TGGT1_267620 (multi-pass transmembrane protein), Toxoplasma gondii

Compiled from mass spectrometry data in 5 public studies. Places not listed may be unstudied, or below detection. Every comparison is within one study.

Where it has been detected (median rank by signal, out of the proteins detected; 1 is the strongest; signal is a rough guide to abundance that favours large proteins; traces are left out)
- tachyzoites — rank 1100 of 4400 (3 studies, 740 to 1100)
- cultured cells — rank 1200 of 2600 (1 study)

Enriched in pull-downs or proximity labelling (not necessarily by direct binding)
- SDHB-HA pull-down vs QCR2-HA pull-down, in anti-HA immunoprecipitations from Toxoplasma gondii tachyzoites: quantified only in SDHB-HA IP (n=4)